Thiol:disulfide interchange protein DsbA (dsbA) in Escherichia coli

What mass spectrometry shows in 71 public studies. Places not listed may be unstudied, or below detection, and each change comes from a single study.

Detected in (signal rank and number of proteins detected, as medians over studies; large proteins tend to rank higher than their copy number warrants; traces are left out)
- cultured cells (Escherichia coli with Escherichia virus T7): #340 of 2700 (1 study)
- cultured cells (Escherichia coli with Escherichia phage hildybeyeler): #320 of 2400 (1 study)
- cultured cells: #390 of 1700 (62 studies, middle half 250 to 460)
- biofilm: #590 of 2100 (2 studies, 470 to 700)
- cultured cells (Escherichia coli with Piromyces finnis): #540 of 1600 (1 study)
- cultured cells (Escherichia coli with Eggerthella lenta): #520 of 1300 (1 study)
- adhered cells: #680 of 1000 (1 study)
- SNU-C5 cells (Homo sapiens with Escherichia coli): #4400 of 9100 (1 study)

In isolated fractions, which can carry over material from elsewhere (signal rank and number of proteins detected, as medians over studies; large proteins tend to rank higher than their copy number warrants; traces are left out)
- cultured cells, extracellular vesicles: #130 of 660 (2 studies, 47 to 220)
- cultured cells, soluble fraction: #260 of 2100 (1 study)
- cultured cells, 50S ribosomal subunits: #130 of 560 (1 study)
- cultured cells, insoluble fraction: #300 of 2000 (2 studies, 190 to 400)
- cultured cells, OOPS interphase: #250 of 1100 (1 study)

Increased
- Escherichia coli K-12 cells | editing-deficient IleRS vs wild-type IleRS, both with clpB deletion and valine added | 1.6x (n=4)
- Escherichia coli K-12 cells growing in LB | 90 min outgrowth vs stationary phase (0 min) | 1.5x (n=2)
- Escherichia coli K-12 DH5α cells grown in M9LB medium | exponential phase vs lag phase | 1.4x (n=3)
- Escherichia coli K-12 MG1655 cultures | 5x rnpA49 amplification vs rnpA49 parent, both at 30 C | 1.5x (n=2)
- engineered formatotrophic Escherichia coli K4 strains | evolved K4Me2 vs K4e parental strain | 1.7x (n=3)
- Escherichia coli BW25113 cells grown in Mueller Hinton broth, exponential phase | tolC ybjP double deletion vs wild type, exponential phase | 1.6x (n=3)
- human SNU-C5 colorectal cancer cells | EPEC-0 infection (2 h) vs uninfected | 15x (n=2)
- human SNU-C5 colorectal cancer cells | EPEC-1 infection (2 h) vs uninfected | 76x (n=2)
- human SNU-C5 colorectal cancer cells | EPEC-2 infection (2 h) vs uninfected | 60x (n=2)
- human SNU-C5 colorectal cancer cells | EPEC-1 TirAA infection (2 h) vs uninfected | 93x (n=2)

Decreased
- Escherichia coli MG1655 cells grown in LB | dnaKJ and lon deletion vs wild type | 1.8x (n=2)
- uropathogenic Escherichia coli CFT073 cells grown in MOPS glucose minimal medium | fur ryhB double deletion vs wild type, anaerobic growth | 2.4x (n=3)
- uropathogenic Escherichia coli CFT073 cells grown in MOPS glucose minimal medium | aerobic vs anaerobic growth, wild type | 2.2x (n=3)
- OOPS interphase (protein-RNA adducts) from UV-cross-linked Escherichia coli K-12 DH5α cells grown in M9LB medium | early stationary phase vs exponential phase | 1.7x (n=3)

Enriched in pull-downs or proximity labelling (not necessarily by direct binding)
- photoaffinity probe streptavidin pull-downs from Escherichia coli K-12 lysate | phosphohistidine analog probe pull-down vs methyl control probe pull-down | 9.5x (n=3)